== Small molecules in lettuce leaves by positive-mode LC-MS/MS ==

Lettuce leaves used in hamburgers were extracted with methanol and water and profiled by reverse-phase liquid chromatography with tandem mass spectrometry in positive ion mode. Compounds were identified by spectral library matching, which detects only a subset of the leaf metabolome.

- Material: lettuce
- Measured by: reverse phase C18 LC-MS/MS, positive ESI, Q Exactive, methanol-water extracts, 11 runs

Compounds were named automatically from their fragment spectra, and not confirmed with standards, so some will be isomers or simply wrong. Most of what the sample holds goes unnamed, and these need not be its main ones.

compound	runs identified in
Lumichrome	11/11
Sinapaldehyde	9/11
Loliolide	8/11
Tyrosine	8/11
Val-Trp	6/11
Arginine	5/11
Asp-Phe	5/11
Glutamine	5/11
Glycyl-phenylalanine	5/11
Met-Phe	5/11
Pantothenic acid	5/11
Phenylalanyl-tryptophan	5/11
Thr-Phe	5/11
Trp-Phe	5/11
Valylproline	5/11
Asparaginyl-phenylalanine	4/11
Serylphenylalanine	4/11
Histidine	3/11
S-Methylmethionine	3/11
Riboflavin	2/11
Zeatin	2/11

Many of the identifications are short dipeptides rich in phenylalanine and tryptophan, probably from protein breakdown in the harvested leaf. Riboflavin and its photoproduct lumichrome, the lignin precursor sinapaldehyde and the cytokinin zeatin are typical plant constituents.